**Candida albicans TIM44 (Mitochondrial import inner membrane translocase subunit TIM44)**

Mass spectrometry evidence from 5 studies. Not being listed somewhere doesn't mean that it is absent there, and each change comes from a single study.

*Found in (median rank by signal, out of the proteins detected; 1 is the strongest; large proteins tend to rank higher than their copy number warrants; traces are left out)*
- cultured cells	no. 820 of 3600 (3 studies, 280 to 1100)
- bone marrow-derived macrophages (Mus musculus with Candida albicans)	no. 2000 of 9300 (1 study)

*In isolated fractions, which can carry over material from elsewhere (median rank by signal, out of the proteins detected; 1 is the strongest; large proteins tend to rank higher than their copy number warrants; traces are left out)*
- cultured cells, mitochondria	no. 110 of 2000 (1 study)